recR – Recombination protein RecR, Bacillus subtilis [P24277]

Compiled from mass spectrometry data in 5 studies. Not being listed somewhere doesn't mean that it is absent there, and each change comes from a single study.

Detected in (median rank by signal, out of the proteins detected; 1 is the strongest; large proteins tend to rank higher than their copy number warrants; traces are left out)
cultured cells: no. 1100 of 1800 (4 studies, 830 to 1100)
pellicle biofilm: no. 1400 of 2500 (1 study)

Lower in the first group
20 h vs 8 h of biofilm growth [pellicle biofilm of Bacillus subtilis NCIB 3610]: 6.8-fold (n=3)